PEF1 Penta-EF-hand domain containing 1 in Macaca fascicularis

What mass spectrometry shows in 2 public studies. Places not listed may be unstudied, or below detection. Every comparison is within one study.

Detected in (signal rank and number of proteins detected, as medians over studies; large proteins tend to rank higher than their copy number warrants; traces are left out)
  spinal cord — rank 1600 of 5200 (1 study)
  cerebral cortex — rank 2000 of 5300 (1 study)

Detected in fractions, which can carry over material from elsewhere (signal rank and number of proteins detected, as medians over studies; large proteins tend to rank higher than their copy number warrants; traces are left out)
  cerebral cortex, synaptosomes — rank 2200 of 7900 (1 study)